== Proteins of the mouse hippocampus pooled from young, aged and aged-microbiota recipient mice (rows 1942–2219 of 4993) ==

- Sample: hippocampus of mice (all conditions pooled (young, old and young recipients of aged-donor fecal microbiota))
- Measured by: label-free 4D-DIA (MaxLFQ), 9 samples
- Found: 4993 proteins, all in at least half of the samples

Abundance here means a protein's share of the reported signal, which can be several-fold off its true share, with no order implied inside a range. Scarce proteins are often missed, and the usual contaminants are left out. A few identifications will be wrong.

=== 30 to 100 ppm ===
- Mitochondrial potassium channel ATP-binding subunit (Abcb8)
- ATP-binding cassette sub-family D member 2 (Abcd2)
- ATP-binding cassette sub-family E member 1 (Abce1)
- ATP-binding cassette sub-family F member 1 (Abcf1)
- Palmitoyl-protein thioesterase ABHD10, mitochondrial (Abhd10)
- Monoacylglycerol lipase ABHD6 (Abhd6)
- Cytoplasmic aconitate hydratase (Aco1)
- Acyl-coenzyme A thioesterase 1 (Acot1)
- Long-chain-fatty-acid--CoA ligase 1 (Acsl1)
- Fatty acid CoA ligase Acsl3 (Acsl3)
- Disintegrin and metalloproteinase domain-containing protein 11 (Adam11)
- Adenylate cyclase type 2 (Adcy2)
- Adhesion G protein-coupled receptor B1 (Adgrb1)
- Adhesion G protein-coupled receptor B2 (Adgrb2)
- Adhesion G protein-coupled receptor B3 (Adgrb3)
- Adhesion G protein-coupled receptor L3 (Adgrl3)
- Adenylosuccinate lyase (Adsl)
- Afadin (Afdn)
- Arf-GAP domain and FG repeat-containing protein 2 (Agfg2)
- 1-acyl-sn-glycerol-3-phosphate acyltransferase delta (Agpat4)
- Aminoacyl tRNA synthase complex-interacting multifunctional protein 1 (Aimp1)
- THO complex subunit 4 (Alyref)
- Anillin (Anln)
- AP-3 complex subunit sigma-1 (Ap3s1)
- Brefeldin A-inhibited guanine nucleotide-exchange protein 3 (Arfgef3)
- Rho guanine nucleotide exchange factor 9 (Arhgef9)
- ADP-ribosylation factor-like protein 15 (Arl15)
- Armadillo repeat-containing protein 8 (Armc8)
- Actin-related protein 2/3 complex subunit 1B (Arpc1b)
- Acid ceramidase (Asah1)
- Arf-GAP with SH3 domain, ANK repeat and PH domain-containing protein 1 (Asap1)
- Argininosuccinate lyase (Asl)
- Alpha-tubulin N-acetyltransferase 1 (Atat1)
- Autophagy-related protein 9A (Atg9a)
- Transcriptional regulator ATRX (Atrx)
- Basal cell adhesion molecule (Bcam)
- 2-oxoisovalerate dehydrogenase subunit beta, mitochondrial (Bckdhb)
- BMP/retinoic acid-inducible neural-specific protein 1 (Brinp1)
- BRO1 domain-containing protein BROX (Brox)
- BTB/POZ domain-containing protein 8 (Btbd8)
- C2 calcium-dependent domain-containing protein 4C (C2cd4c)
- Guided entry of tail-anchored proteins factor CAMLG (Camlg)
- Calmodulin-regulated spectrin-associated protein 2 (Camsap2)
- Catalase (Cat)
- Coiled-coil domain-containing protein 177 (Ccdc177)
- Cyclin-dependent kinase 14 (Cdk14)
- Centromere protein V (Cenpv)
- Choline/ethanolamine kinase (Chkb)
- Anamorsin (Ciapin1)
- Calsyntenin-1 (Clstn1)
- Clustered mitochondria protein homolog (Cluh)
- Atypical kinase COQ8A, mitochondrial (Coq8a)
- Copine-1 (Cpne1)
- Cleavage and polyadenylation specificity factor subunit 7 (Cpsf7)
- Palmitoyl thioesterase CPT1C (Cpt1c)
- Carnitine O-palmitoyltransferase 2, mitochondrial (Cpt2)
- Beta-crystallin B1 (Crybb1)
- Quinone oxidoreductase (Cryz)
- Quinone oxidoreductase-like protein 1 (Cryzl1)
- Casein kinase II subunit alpha (Csnk2a1)
- Lysosomal protective protein (Ctsa)
- Cullin-1 (Cul1)
- Cholesterol 24-hydroxylase (Cyp46a1)
- Cytohesin-3 (Cyth3)
- Netrin receptor DCC (Dcc)
- L-xylulose reductase (Dcxr)
- Putative hydrolase DDAH2 (Ddah2)
- ATP-dependent RNA helicase DDX42 (Ddx42)
- Diacylglycerol kinase epsilon (Dgke)
- Diacylglycerol kinase iota (Dgki)
- Diacylglycerol kinase theta (Dgkq)
- Protein diaphanous homolog 1 (Diaph1)
- Disco-interacting protein 2 homolog A (Dip2a)
- Disco-interacting protein 2 homolog B (Dip2b)
- Disks large-associated protein 2 (Dlgap2)
- Dolichol-phosphate mannosyltransferase subunit 3 (Dpm3)
- Dystonin (Dst)
- Probable E3 ubiquitin-protein ligase DTX3 (Dtx3)
- Early endosome antigen 1 (Eea1)
- Ephrin-B3 (Efnb3)
- 116 kDa U5 small nuclear ribonucleoprotein component (Eftud2)
- Epidermal growth factor receptor (Egfr)
- Translation initiation factor eIF2B subunit alpha (Eif2b1)
- Eukaryotic translation initiation factor 3 subunit A (Eif3a)
- Eukaryotic translation initiation factor 4 gamma 3 (Eif4g3)
- Ephrin type-A receptor 7 (Epha7)
- Ephrin type-B receptor 2 (Ephb2)
- Epidermal growth factor receptor substrate 15 (Eps15)
- Endoplasmic reticulum-Golgi intermediate compartment protein 1 (Ergic1)
- Exocyst complex component 4 (Exoc4)
- Tissue factor (F3)
- Constitutive coactivator of PPAR-gamma-like protein 1 (FAM120A)
- F-box only protein 6 (Fbxo6)
- Ferrochelatase, mitochondrial (Fech)
- Protein flightless-1 homolog (Flii)
- Filamin-B (Flnb)
- Formin-like protein 2 (Fmnl2)
- Tyrosine-protein kinase Fyn (Fyn)
- PDZ domain-containing protein GIPC1 (Gipc1)
- Glucosamine-6-phosphate deaminase 2 (Gnpda2)
- Golgin subfamily A member 3 (Golga3)
- Glycerophosphocholine phosphodiesterase GPCPD1 (Gpcpd1)
- Beta-adrenergic receptor kinase 1 (Grk2)
- Metabotropic glutamate receptor 1 (Grm1)
- Guanylate cyclase soluble subunit beta-1 (Gucy1b1)
- Glycogen [starch] synthase, muscle (Gys1)
- Histone deacetylase 11 (Hdac11)
- Hydroxymethylglutaryl-CoA synthase, cytoplasmic (Hmgcs1)
- Heterogeneous nuclear ribonucleoprotein U-like protein 1 (Hnrnpul1)
- Homer protein homolog 3 (Homer3)
- Protein Hook homolog 3 (Hook3)
- Hemopexin (Hpx)
- Very-long-chain 3-oxoacyl-CoA reductase (Hsd17b12)
- Huntingtin (Htt)
- IgLON family member 5 (Iglon5)
- Immunoglobulin superfamily member 21 (Igsf21)
- Immunoglobulin-like domain-containing receptor 2 (Ildr2)
- Inositol polyphosphate 1-phosphatase (Inpp1)
- Inositol-tetrakisphosphate 1-kinase (Itpk1)
- Junctional adhesion molecule B (Jam2)
- Lysine--tRNA ligase (Kars1)
- A-type voltage-gated potassium channel KCND3 (Kcnd3)
- Kinesin-like protein KIF3B (Kif3b)
- Kinesin-associated protein 3 (Kifap3)
- Kinase suppressor of Ras 1 (Ksr1)
- Kinase suppressor of Ras 2 (Ksr2)
- Laminin subunit gamma-1 (Lamc1)
- Ragulator complex protein LAMTOR2 (Lamtor2)
- Leucine-rich repeat LGI family member 3 (Lgi3)
- Lethal(2) giant larvae protein homolog 1 (Llgl1)
- Serine/threonine-protein kinase LMTK3 (Lmtk3)
- Leucyl-cystinyl aminopeptidase (Lnpep)
- Acyl-CoA:lysophosphatidylglycerol acyltransferase 1 (Lpgat1)
- Leucine-rich repeat transmembrane neuronal protein 1 (Lrrtm1)
- U6 snRNA-associated Sm-like protein LSm8 (Lsm8)
- Methylcrotonoyl-CoA carboxylase subunit alpha, mitochondrial (Mccc1)
- Methylcrotonoyl-CoA carboxylase beta chain, mitochondrial (Mccc2)
- Methionine aminopeptidase 2 (Metap2)
- Calcium uptake protein 3, mitochondrial (Micu3)
- Matrix metalloproteinase-17 (Mmp17)
- 55 kDa erythrocyte membrane protein (Mpp1)
- Large ribosomal subunit protein uL18m (Mrpl18)
- Small ribosomal subunit protein mS22 (Mrps22)
- Small ribosomal subunit protein mS27 (Mrps27)
- Large ribosomal subunit protein mL65 (Mrps30)
- Myocardin-related transcription factor B (Mrtfb)
- Methionine-R-sulfoxide reductase B2, mitochondrial (Msrb2)
- Myotubularin-related protein 9 (Mtmr9)
- Myeloid-derived growth factor (Mydgf)
- N-alpha-acetyltransferase 38, NatC auxiliary subunit (Naa38)
- Nicastrin (Ncstn)
- Neurofibromin (Nf1)
- Nuclear factor 1 B-type (Nfib)
- Nidogen-1 (Nid1)
- Nucleoside diphosphate kinase 3 (Nme3)
- Nucleolar protein 58 (Nop58)
- RNA-binding protein Nova-1 (Nova1)
- Nardilysin (Nrdc)
- Nuclear mitotic apparatus protein 1 (Numa1)
- Protein numb homolog (Numb)
- Opioid growth factor receptor-like protein 1 (Ogfrl1)
- Noelin (Olfm1)
- Oxysterol-binding protein 1 (Osbp)
- Serine/threonine-protein kinase OSR1 (Oxsr1)
- Serine/threonine-protein kinase PAK 3 (Pak3)
- PALM2-AKAP2 fusion protein (Pakap)
- Protein PBDC1 (Pbdc1)
- Dual specificity calcium/calmodulin-dependent 3',5'-cyclic nucleotide phosphodiesterase 1B (Pde1b)
- [Pyruvate dehydrogenase (acetyl-transferring)] kinase isozyme 1, mitochondrial (Pdk1)
- PDZ domain-containing protein 8 (Pdzd8)
- Peflin (Pef1)
- 6-phosphofructo-2-kinase/fructose-2,6-bisphosphatase 2 (Pfkfb2)
- Phagosome assembly factor 1 (Phaf1)
- Phosphoethanolamine/phosphocholine phosphatase (Phospho1)
- Cytoplasmic phosphatidylinositol transfer protein 1 (Pitpnc1)
- Plakophilin-4 (Pkp4)
- Perilipin-4 (Plin4)
- Plexin-B2 (Plxnb2)
- Probable thioesterase PNKD (Pnkd)
- Protein O-linked-mannose beta-1,4-N-acetylglucosaminyltransferase 2 (Pomgnt2)
- Serine/threonine-protein phosphatase 4 catalytic subunit (Ppp4c)
- Prickle-like protein 2 (Prickle2)
- 5'-AMP-activated protein kinase catalytic subunit alpha-1 (Prkaa1)
- Protein PRRC2C (Prrc2c)
- Paraspeckle component 1 (Pspc1)
- Phosphatidylinositol 3,4,5-trisphosphate 3-phosphatase and dual-specificity protein phosphatase PTEN (Pten)
- Rab11 family-interacting protein 5 (Rab11fip5)
- Ras-related protein Rab-23 (Rab23)
- Ras-related protein Rab-27B (Rab27b)
- Ras-related protein Rab-39B (Rab39b)
- Rab3 GTPase-activating protein catalytic subunit (Rab3gap1)
- Rab GTPase-binding effector protein 1 (Rabep1)
- Ran-binding protein 9 (Ranbp9)
- Ran GTPase-activating protein 1 (Rangap1)
- Retinol-binding protein 1 (Rbp1)
- Protein RCC2 (Rcc2)
- Receptor expression-enhancing protein 1 (Reep1)
- Receptor expression-enhancing protein 5 (Reep5)
- RIMS-binding protein 2 (Rimbp2)
- E3 ubiquitin-protein ligase RNF126 (Rnf126)
- Large ribosomal subunit protein eL15 (Rpl15)
- Large ribosomal subunit protein eL24 (Rpl24)
- Dolichyl-diphosphooligosaccharide--protein glycosyltransferase subunit 2 (Rpn2)
- Ribosomal protein S6 kinase alpha-3 (Rps6ka3)
- Ras-related GTP-binding protein C (Rragc)
- Reticulon-4 receptor-like 2 (Rtn4rl2)
- Sarcosine dehydrogenase, mitochondrial (Sardh)
- Translocation protein SEC62 (Sec62)
- Semaphorin-7A (Sema7a)
- Serine incorporator 3 (Serinc3)
- Alpha-1-antitrypsin 1-2 (Serpina1b)
- Seizure 6-like protein (Sez6l)
- SH3 and multiple ankyrin repeat domains protein 3 (Shank3)
- Protein Shroom2 (Shroom2)
- Superkiller complex protein 8 (Skic8)
- S-phase kinase-associated protein 1 (Skp1)
- Urea transporter 1 (Slc14a1)
- Sodium-dependent proline transporter (Slc6a7)
- Synaptosomal-associated protein 29 (Snap29)
- Gamma-synuclein (Sncg)
- U1 small nuclear ribonucleoprotein A (Snrpa)
- Sorting nexin-30 (Snx30)
- Sorting nexin-4 (Snx4)
- Sorting nexin-5 (Snx5)
- VPS10 domain-containing receptor SorCS2 (Sorcs2)
- Sorbitol dehydrogenase (Sord)
- Sortilin (Sort1)
- Signal recognition particle subunit SRP68 (Srp68)
- Serine/arginine-rich splicing factor 4 (Srsf4)
- Lupus La protein homolog (Ssb)
- Signal transducing adapter molecule 1 (Stam)
- Signal transducing adapter molecule 2 (Stam2)
- Serine/threonine-protein kinase 32C (Stk32c)
- Stomatin-like protein 2, mitochondrial (Stoml2)
- Syntaxin-6 (Stx6)
- Nesprin-1 (Syne1)
- Synergin gamma (Synrg)
- Synaptotagmin-2 (Syt2)
- Transforming acidic coiled-coil-containing protein 1 (Tacc1)
- Protein TANC1 (Tanc1)
- Threonine--tRNA ligase 2, cytoplasmic (Tars3)
- TBC1 domain family member 13 (Tbc1d13)
- Tubulin-specific chaperone D (Tbcd)
- Transferrin receptor protein 1 (Tfrc)
- Thrombospondin-4 (Thbs4)
- Protein THEM6 (Them6)
- Threonine synthase-like 1 (Thnsl1)
- Nucleolysin TIAR (Tial1)
- Mitochondrial import inner membrane translocase subunit Tim29 (Timm29)
- Mitochondrial import inner membrane translocase subunit Tim8 B (Timm8b)
- Talin-1 (Tln1)
- Thioredoxin-related transmembrane protein 1 (Tmx1)
- Tropomyosin beta chain (Tpm2)
- Trafficking protein particle complex subunit 1 (Trappc1)
- Trafficking protein particle complex subunit 9 (Trappc9)
- E3 ubiquitin-protein ligase TRIM32 (Trim32)
- E3 ubiquitin-protein ligase TRIM9 (Trim9)
- Tuberin (Tsc2)
- Translin-associated protein X (Tsnax)
- Tubulin--tyrosine ligase-like protein 12 (Ttll12)
- Transthyretin (Ttr)
- Thioredoxin domain-containing protein 17 (Txndc17)
- Thioredoxin domain-containing protein 5 (Txndc5)
- Ubiquitin-conjugating enzyme E2 R2 (Ube2r2)
- Ubiquitin domain-containing protein 2 (Ubtd2)
- Ubiquitin carboxyl-terminal hydrolase isozyme L5 (Uchl5)
- Uncharacterized protein KIAA0930 homolog (Uncharacterized)
- Protein VAC14 homolog (Vac14)
- Vesicle-associated membrane protein 7 (Vamp7)
- Deubiquitinating protein VCPIP1 (Vcpip1)
- Vacuolar protein sorting-associated protein 28 homolog (Vps28)
- Vacuolar protein sorting-associated protein 33B (Vps33b)
- Vacuolar protein sorting-associated protein 52 homolog (Vps52)
- Actin-binding protein WASF3 (Wasf3)
- WD repeat-containing protein 48 (Wdr48)
- WD repeat-containing protein 91 (Wdr91)
- WAS/WASL-interacting protein family member 2 (Wipf2)
- Zinc finger RNA-binding protein (Zfr)